# Danio rerio fam162b – Protein FAM162B [A3KP48]

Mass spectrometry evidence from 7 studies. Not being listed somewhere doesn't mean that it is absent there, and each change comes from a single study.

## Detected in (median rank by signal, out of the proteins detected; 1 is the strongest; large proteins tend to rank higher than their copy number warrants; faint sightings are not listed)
* brain	rank 230 of 800 (1 study)
* heart atrium	rank 310 of 830 (1 study)
* larval trunk	rank 1100 of 5700 (1 study)
* liver	rank 1500 of 5200 (1 study)
* heart	rank 770 of 1200 (1 study)
* embryo	rank 2300 of 7700 (1 study)
* sperm	rank 2600 of 4700 (1 study)